== Phosphatidylethanolamine and ceramide species in spinal cord of control mice ==

Spinal cord came from male and female mice with a floxed cerebroside sulfotransferase gene but no Plp1-CreERT driver, which serve as controls for adult-onset sulfatide deficiency. Negative-mode shotgun lipidomics was used to quantify phosphatidylethanolamines, including ether and plasmalogen forms, and ceramides.

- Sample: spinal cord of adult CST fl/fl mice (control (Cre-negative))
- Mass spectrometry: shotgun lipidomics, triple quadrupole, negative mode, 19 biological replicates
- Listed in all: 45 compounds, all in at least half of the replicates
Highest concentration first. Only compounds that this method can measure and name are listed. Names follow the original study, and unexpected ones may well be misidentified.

- PE P-18:1/18:1 or PE P-18:0/18:2 or PE P-16:0/20:2
- PE P-18:0/18:1 or PE P-16:0/20:1
- PE P-18:1/16:0 or PE P-16:0/18:1
- PE P-20:1/18:1 or PE P-18:1/20:1
- PE P-18:1/20:0
- PE 18:0/22:6 or PE 18:1/22:5
- PE 18:0/18:2 or PE 18:1/18:1 or PE 16:0/20:2
- PE 18:0/18:1 or PE 16:0/20:1
- PE P-18:0/20:4 or PE P-16:0/22:4 or PE P-18:1/20:3
- PE 18:0/20:4 or PE 16:0/22:4
- PE P-18:1/20:4 or PE P-16:0/22:5
- PE P-18:0/22:5 or PE P-18:1/22:4
- PE P-18:0/22:6 or PE P-18:1/22:5 or PE 18:0/20:0
- PE 16:0/18:1
- PE P-18:0/22:4 or PE P-20:0/20:4 or PE P-18:1/22:3
- PE 18:1/20:4 or PE 16:0/22:5
- PE P-18:1/22:6 or PE 18:0/20:1
- PE P-18:2/22:6 or PE 18:1/20:1
- PE 16:0/22:6
- PE P-16:0/22:6 or PE 18:0/18:0 or PE P-18:2/20:4
- PE O-18:0/18:1
- PE P-18:0/20:3
- PE P-18:0/22:2
- PE P-20:0/18:0 or PE P-18:0/20:0
- PE P-18:0/16:0 or PE P-16:0/18:0
- PE P-16:0/20:4
- PE P-16:0/20:3 or PE P-18:1/18:2
- PE 16:0/20:4 or PE 18:2/18:2
- PE 16:0/18:2 or PE 16:1/18:1
- PE 18:1/22:6
- PE 20:0/20:4 or PE 18:0/22:4
- PE 18:0/22:5 or PE 18:1/22:4
- PE 18:1/18:2 or PE 16:0/20:3
- Cer 18:1;O2/24:1
- PE 18:0/20:3 or PE 18:1/20:2 or PE 16:0/22:3
- PE O-20:0/20:4 or PE P-18:0/22:3
- Cer 18:1;O2/18:0
- PE P-16:0/18:2
- PE 18:2/22:6
- PE 16:1_22:6
- PE 20:0/20:2 or PE 18:0/22:2
- PE 20:0/20:1 or PE 18:0/22:1
- PE 20:4_22:6
- PE 20:6/22:6
- Cer 18:1;O2/24:0

Plasmalogen PE species with monounsaturated chains fill the top ranks. Myelin is rich in ethanolamine plasmalogens of this kind. Polyunsaturated diacyl PE species rank lower here than is typical of grey matter.